emb-30 – Abnormal embryogenesis protein 30, Caenorhabditis elegans [P34441]

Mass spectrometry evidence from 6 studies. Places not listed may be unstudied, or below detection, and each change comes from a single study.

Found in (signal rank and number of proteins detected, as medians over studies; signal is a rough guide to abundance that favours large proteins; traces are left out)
  whole animal | rank 2200 of 6000 (1 study)
  young adult | rank 2500 of 5400 (1 study)
  whole body | rank 2900 of 5700 (2 studies, 2900 to 3000)
  whole organism | rank 2700 of 4500 (1 study)

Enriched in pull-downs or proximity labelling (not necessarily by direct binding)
  streptavidin pull-downs from young adult Caenorhabditis elegans with transgenes expressed in body wall muscle | UNC-45-miniTurbo proximity labelling vs UNC-45-FLAG negative control | quantified only in UNC-45 miniTurbo (n=5)
  streptavidin pull-downs from young adult Caenorhabditis elegans with transgenes expressed in body wall muscle | UNC-45-miniTurbo proximity labelling vs muscle cytosolic TurboID | quantified only in UNC-45 miniTurbo (n=5)